TG 16:0_24:0

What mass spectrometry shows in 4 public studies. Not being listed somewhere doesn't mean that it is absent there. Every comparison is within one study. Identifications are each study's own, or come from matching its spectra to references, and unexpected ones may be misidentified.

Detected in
  blood plasma (Homo sapiens) — 2 studies
  T-47D cells (Homo sapiens) — 1 study
  liver (Mus musculus) — 1 study

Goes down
  giredestrant (1 nM, 7 days) vs DMSO, in human T-47D breast cancer cells: 1.5× (n=4)